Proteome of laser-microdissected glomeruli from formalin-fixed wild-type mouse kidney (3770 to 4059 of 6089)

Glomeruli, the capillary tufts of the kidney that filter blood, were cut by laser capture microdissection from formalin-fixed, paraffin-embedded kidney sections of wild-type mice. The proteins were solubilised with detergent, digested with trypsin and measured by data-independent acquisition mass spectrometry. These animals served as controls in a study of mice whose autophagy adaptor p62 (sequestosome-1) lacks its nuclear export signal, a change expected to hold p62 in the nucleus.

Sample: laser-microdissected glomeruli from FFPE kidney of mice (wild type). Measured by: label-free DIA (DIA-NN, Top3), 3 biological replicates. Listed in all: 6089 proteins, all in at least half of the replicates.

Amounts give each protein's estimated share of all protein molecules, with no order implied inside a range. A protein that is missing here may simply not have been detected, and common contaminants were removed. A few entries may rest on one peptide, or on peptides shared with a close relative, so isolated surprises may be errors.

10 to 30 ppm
- Abcb6 ATP-binding cassette sub-family B member 6
- Abcc2 ATP-binding cassette sub-family C member 2
- Abhd12 Lysophosphatidylserine lipase ABHD12
- Abhd4 (Lyso)-N-acylphosphatidylethanolamine lipase
- Abl2 Tyrosine-protein kinase ABL2
- Acot12 Acetyl-coenzyme A thioesterase
- Adgrl2 Adhesion G protein-coupled receptor L2
- Adissp Adipose-secreted signaling protein
- Aebp1 Adipocyte enhancer-binding protein 1
- Aftph Aftiphilin
- Aga N(4)-(beta-N-acetylglucosaminyl)-L-asparaginase
- Agpat4 1-acyl-sn-glycerol-3-phosphate acyltransferase delta
- Akt1 RAC-alpha serine/threonine-protein kinase
- Aldh18a1 Delta-1-pyrroline-5-carboxylate synthase
- Alkbh5 RNA demethylase ALKBH5
- Anapc4 Anaphase-promoting complex subunit 4
- Angptl6 Angiopoietin-related protein 6
- Apc Adenomatous polyposis coli protein
- Aplp2 Amyloid beta precursor like protein 2
- Arg1 Arginase-1
- Arhgef15 Rho guanine nucleotide exchange factor 15
- Atl2 Atlastin-2
- Atp5mj ATP synthase F(0) complex subunit j, mitochondrial
- Aup1 Lipid droplet-regulating VLDL assembly factor AUP1
- Babam2 BRISC and BRCA1-A complex member 2
- Bcar3 Breast cancer anti-estrogen resistance protein 3 homolog
- Bid BH3-interacting domain death agonist
- Borcs5 BLOC-1-related complex subunit 5
- Bri3bp BRI3-binding protein
- Calml4 Calmodulin-like protein 4
- Cc2d1b Coiled-coil and C2 domain-containing protein 1B
- Ccdc127 Coiled-coil domain-containing protein 127
- Ccdc85c Coiled-coil domain-containing protein 85C
- Ccser2 Serine-rich coiled-coil domain-containing protein 2
- Cd5l CD5 antigen-like
- Cd83 CD83 antigen
- Cdipt CDP-diacylglycerol--inositol 3-phosphatidyltransferase
- Cdk14 Cyclin-dependent kinase 14
- Cdk5rap3 CDK5 regulatory subunit-associated protein 3
- Cemip2 Cell surface hyaluronidase
- Cit Citron Rho-interacting kinase
- Cldn19 Claudin-19
- Cmtm4 CKLF-like MARVEL transmembrane domain-containing protein 4
- Cnnm2 Metal transporter CNNM2
- Cobl Protein cordon-bleu
- Cog1 Conserved oligomeric Golgi complex subunit 1
- Coq7 NADPH-dependent 3-demethoxyubiquinone 3-hydroxylase, mitochondrial
- Cox15 Heme A synthase COX15
- Cr1l Complement component receptor 1-like protein
- Creld2 Protein disulfide isomerase Creld2
- Cwf19l1 CWF19-like protein 1
- Cyp2d11 Cytochrome P450 2D11
- Cyp51a1 Lanosterol 14-alpha demethylase
- Dbndd2 Dysbindin domain-containing protein 2
- Dcun1d2/Dcun1d1 DCN1-like protein 2
- Ddrgk1 DDRGK domain-containing protein 1
- Dennd3 DENN domain-containing protein 3
- Dhcr24 Delta(24)-sterol reductase
- Dmwd Dystrophia myotonica WD repeat-containing protein
- Dnajb1 DnaJ homolog subfamily B member 1
- Dstyk Dual serine/threonine and tyrosine protein kinase
- Dtx3l E3 ubiquitin-protein ligase DTX3L
- Dus3l tRNA-dihydrouridine(47) synthase [NAD(P)(+)]-like
- Ece1 Endothelin-converting enzyme 1
- Echdc3 Enoyl-CoA hydratase domain-containing protein 3, mitochondrial
- Eif2b5 Translation initiation factor eIF2B subunit epsilon
- Elp2 Elongator complex protein 2
- Emc7 Endoplasmic reticulum membrane protein complex subunit 7
- Engase Cytosolic endo-beta-N-acetylglucosaminidase
- Erg Transcriptional regulator ERG
- Exosc10 Exosome complex component 10
- Fahd1 Oxaloacetate tautomerase FAHD1, mitochondrial
- Fam114a1 Protein Noxp20
- Fam20b Glycosaminoglycan xylosylkinase
- Fam76a Protein FAM76A
- Farp2 FERM, ARHGEF and pleckstrin domain-containing protein 2
- Fbxo4 F-box only protein 4
- Flrt2 Leucine-rich repeat transmembrane protein FLRT2
- Fmo4 Dimethylaniline monooxygenase [N-oxide-forming] 4
- Fndc3b Fibronectin type III domain-containing protein 3B
- Fras1 Extracellular matrix organizing protein FRAS1
- Frmd8 FERM domain-containing protein 8
- Frs2 Fibroblast growth factor receptor substrate 2
- Fry Protein furry homolog
- Fxn Frataxin, mitochondrial
- Gabarapl2 Gamma-aminobutyric acid receptor-associated protein-like 2
- Galk2 N-acetylgalactosamine kinase
- Gc Vitamin D-binding protein
- Gga2 ADP-ribosylation factor-binding protein GGA2
- Gimap8 GTPase IMAP family member 8
- Gmeb2 Glucocorticoid modulatory element-binding protein 2
- Gnl3 Guanine nucleotide-binding protein-like 3
- Gnl3l Guanine nucleotide-binding protein-like 3-like protein
- Gosr1 Golgi SNAP receptor complex member 1
- Gpc3 Glypican-3
- Gpc4 Glypican-4
- Gpx8 Probable glutathione peroxidase 8
- Grk2/Grk3 Beta-adrenergic receptor kinase 1
- Gtf3c5 General transcription factor 3C polypeptide 5
- Heatr5b HEAT repeat-containing protein 5B
- Hipk3/Hipk2 Homeodomain-interacting protein kinase 3
- Hpf1 Histone PARylation factor 1
- Hrg Histidine-rich glycoprotein
- Hscb Iron-sulfur cluster co-chaperone protein HscB
- Htt Huntingtin
- Iba57 Iron-sulfur cluster assembly factor IBA57, mitochondrial
- Idi1 Isopentenyl-diphosphate Delta-isomerase 1
- Ifi203 Interferon-activable protein 203
- Ifit1 Antiviral innate immune response effector IFIT1
- Igkc Immunoglobulin kappa constant
- Ikbip Inhibitor of nuclear factor kappa-B kinase-interacting protein
- Il16 Pro-interleukin-16
- Inpp1 Inositol polyphosphate 1-phosphatase
- Ints4 Integrator complex subunit 4
- Iqsec1 IQ motif and SEC7 domain-containing protein 1
- Irf2bp1 Interferon regulatory factor 2-binding protein 1
- Isca1 Iron-sulfur cluster assembly 1 homolog, mitochondrial
- Isca2 Iron-sulfur cluster assembly 2 homolog, mitochondrial
- Itch E3 ubiquitin-protein ligase Itchy
- Itga2 Integrin alpha-2
- Iws1 Protein IWS1 homolog
- Kalrn/Trio Kalirin
- Kdm1a Lysine-specific histone demethylase 1A
- Kgd4 Alpha-ketoglutarate dehydrogenase component 4
- Kif13a Kinesin-like protein KIF13A
- Kif3a Kinesin-like protein KIF3A
- Kif3b Kinesin-like protein KIF3B
- Kng1 Kininogen-1
- Kti12 Protein KTI12 homolog
- Larp4 La-related protein 4
- Larp4b La-related protein 4B
- Lclat1 Lysocardiolipin acyltransferase 1
- Leng1 Leukocyte receptor cluster member 1 homolog
- Lgalsl Galectin-related protein
- Lman2l VIP36-like protein
- Lrrc7 Leucine-rich repeat-containing protein 7
- Map3k15/Map3k5 Mitogen-activated protein kinase kinase kinase 15
- Map4k5 Mitogen-activated protein kinase kinase kinase kinase 5
- Mcm4 DNA replication licensing factor MCM4
- Mcrip1 Mapk-regulated corepressor-interacting protein 1
- Mettl3 N(6)-adenosine-methyltransferase catalytic subunit METTL3
- Mff Mitochondrial fission factor
- Mfsd10 Major facilitator superfamily domain-containing protein 10
- Mief1 Mitochondrial dynamics protein MID51
- Mmaa Methylmalonic aciduria type A homolog, mitochondrial
- Morc3 MORC family CW-type zinc finger protein 3
- Mospd2 Motile sperm domain-containing protein 2
- Mpdz Multiple PDZ domain protein
- Mrpl20 Large ribosomal subunit protein bL20m
- Mrpl46 Large ribosomal subunit protein mL46
- Mrps24 Small ribosomal subunit protein uS3m
- Mrps7 Small ribosomal subunit protein uS7m
- Mrtfb Myocardin-related transcription factor B
- Msrb2 Methionine-R-sulfoxide reductase B2, mitochondrial
- Mtmr1 Phosphatidylinositol-3-phosphate phosphatase MTMR1
- Mtmr6 Phosphatidylinositol-3,5-bisphosphate 3-phosphatase MTMR6
- Mustn1 Musculoskeletal embryonic nuclear protein 1
- Mzt2 Mitotic-spindle organizing protein 2
- Naa10 N-alpha-acetyltransferase 10
- Nenf Neudesin
- Nisch Nischarin
- Nob1 RNA-binding protein NOB1
- Nr2c2 Nuclear receptor subfamily 2 group C member 2
- Nt5c 5'(3')-deoxyribonucleotidase, cytosolic type
- Nubp2 Cytosolic Fe-S cluster assembly factor NUBP2
- Nubpl Iron-sulfur cluster transfer protein NUBPL
- Nudcd1 NudC domain-containing protein 1
- Nup62 Nuclear pore glycoprotein p62
- Osbpl11 Oxysterol-binding protein-related protein 11
- P01631 Ig kappa chain V-II region 26-10
- Pacs1 Phosphofurin acidic cluster sorting protein 1
- Paf1 RNA polymerase II-associated factor 1 homolog
- Pank3 Pantothenate kinase 3
- Parl Presenilin-associated rhomboid-like protein, mitochondrial
- Pbdc1 Protein PBDC1
- Pcdh12 Protocadherin-12
- Pcsk1n ProSAAS
- Pde4c 3',5'-cyclic-AMP phosphodiesterase 4C
- Pde8a High affinity cAMP-specific and IBMX-insensitive 3',5'-cyclic phosphodiesterase 8A
- Pdpr Pyruvate dehydrogenase phosphatase regulatory subunit, mitochondrial
- Pelp1 Proline-, glutamic acid- and leucine-rich protein 1
- Pgs1 CDP-diacylglycerol--glycerol-3-phosphate 3-phosphatidyltransferase, mitochondrial
- Phip PH-interacting protein
- Pi4k2a Phosphatidylinositol 4-kinase type 2-alpha
- Pik3cd Phosphatidylinositol 4,5-bisphosphate 3-kinase catalytic subunit delta isoform
- Plekhg3 Pleckstrin homology domain-containing family G member 3
- Plxnd1 Plexin-D1
- Pogz Pogo transposable element with ZNF domain
- Polr1c DNA-directed RNA polymerases I and III subunit RPAC1
- Pon3 Serum paraoxonase/lactonase 3
- Ppp2r5e Serine/threonine-protein phosphatase 2A 56 kDa regulatory subunit epsilon isoform
- Ppp5c Serine/threonine-protein phosphatase 5
- Prpf31 U4/U6 small nuclear ribonucleoprotein Prp31
- Psen1/Psen2 Presenilin-1
- Ptpn2 Tyrosine-protein phosphatase non-receptor type 2
- Ptprm Receptor-type tyrosine-protein phosphatase mu
- Ptrhd1 Putative peptidyl-tRNA hydrolase PTRHD1
- Pygl Glycogen phosphorylase, liver form
- Q8VE95 UPF0598 protein C8orf82 homolog
- Qpctl Glutaminyl-peptide cyclotransferase-like protein
- Rab23 Ras-related protein Rab-23
- Rasl11a Ras-like protein family member 11A
- Rbbp6 E3 ubiquitin-protein ligase RBBP6
- Rbm27 RNA-binding protein 27
- Relch RAB11-binding protein RELCH
- Retsat All-trans-retinol 13,14-reductase
- Rfc5 Replication factor C subunit 5
- Rheb GTP-binding protein Rheb
- Rnaset2 Ribonuclease T2
- Robo1 Roundabout homolog 1
- Robo4 Roundabout homolog 4
- Rogdi Protein rogdi homolog
- Rpap3 RNA polymerase II-associated protein 3
- Rpl22l1 Ribosomal protein eL22-like 1
- Scaf8 SR-related and CTD-associated factor 8
- Scfd1 Sec1 family domain-containing protein 1
- Sec62 Translocation protein SEC62
- Selenot Thioredoxin reductase-like selenoprotein T
- Sema7a Semaphorin-7A
- Septin5 Septin-5
- Sh2b1 SH2B adapter protein 1
- Sipa1l3 Signal-induced proliferation-associated 1-like protein 3
- Sirt1 NAD-dependent protein deacetylase sirtuin-1
- Slc19a1 Reduced folate transporter
- Slc22a5 Organic cation/carnitine transporter 2
- Slc22a6 Solute carrier family 22 member 6
- Slc22a8 Organic anion transporter 3
- Slc25a22 Mitochondrial glutamate carrier 1
- Slc27a1 Long-chain fatty acid transport protein 1
- Slc44a1 Choline transporter-like protein 1
- Slc49a4 Solute carrier family 49 member 4
- Slc7a8 Large neutral amino acids transporter small subunit 2
- Smc2 Structural maintenance of chromosomes protein 2
- Smc4 Structural maintenance of chromosomes protein 4
- Smg8 Nonsense-mediated mRNA decay factor SMG8
- Smpdl3a Cyclic GMP-AMP phosphodiesterase SMPDL3A
- Smurf2 E3 ubiquitin-protein ligase SMURF2
- Snrpg Small nuclear ribonucleoprotein G
- Sod3 Extracellular superoxide dismutase [Cu-Zn]
- Speg Striated muscle-specific serine/threonine-protein kinase
- Spryd4 SPRY domain-containing protein 4
- Srf Serum response factor
- Stk3 Serine/threonine-protein kinase 3
- Sumf1 Formylglycine-generating enzyme
- Supv3l1 ATP-dependent RNA helicase SUPV3L1, mitochondrial
- Surf6 Surfeit locus protein 6
- Syap1 Synapse-associated protein 1
- Sympk Symplekin
- Syngr1 Synaptogyrin-1
- Szrd1 SUZ RNA-binding domain-containing
- Taf7 Transcription initiation factor TFIID subunit 7
- Taf9b/Taf9 Transcription initiation factor TFIID subunit 9B
- Tanc2 Protein TANC2
- Tbl2 Transducin beta-like protein 2
- Tek Angiopoietin-1 receptor
- Terf2ip Telomeric repeat-binding factor 2-interacting protein 1
- Tex2 Testis-expressed protein 2
- Tfcp2 Alpha-globin transcription factor CP2
- Tfip11 Tuftelin-interacting protein 11
- Timm22 Mitochondrial import inner membrane translocase subunit Tim22
- Tmem129 E3 ubiquitin-protein ligase TM129
- Tmem19 Transmembrane protein 19
- Tmem230 Transmembrane protein 230
- Tomm20 Mitochondrial import receptor subunit TOM20 homolog
- Top2a DNA topoisomerase 2-alpha
- Tpk1 Thiamine pyrophosphokinase 1
- Tprn Taperin
- Tsc22d4 TSC22 domain family protein 4
- Tssc4 U5 small nuclear ribonucleoprotein TSSC4
- Tubal3 Tubulin alpha chain-like 3
- Tut7 Terminal uridylyltransferase 7
- Txnrd3 Thioredoxin reductase 3
- Uap1 UDP-N-acetylhexosamine pyrophosphorylase
- Uckl1 Uridine-cytidine kinase-like 1
- Ush1c Harmonin
- Utp18 U3 small nucleolar RNA-associated protein 18 homolog
- Vars2 Valine--tRNA ligase, mitochondrial
- Vps50 Syndetin
- Wdr20 WD repeat-containing protein 20
- Wdr70 WD repeat-containing protein 70
- Wwp2/Wwp1 NEDD4-like E3 ubiquitin-protein ligase WWP2
- Xpc DNA repair protein complementing XP-C cells homolog
- Yif1b Protein YIF1B
- Yipf4 Protein YIPF4
- Yy1 Transcriptional repressor protein YY1
- Zcchc24 Zinc finger CCHC domain-containing protein 24
- Zcchc8 Zinc finger CCHC domain-containing protein 8
- Zfyve19 Abscission/NoCut checkpoint regulator
- Znf511 Zinc finger protein 511
- Zswim8 Zinc finger SWIM domain-containing protein 8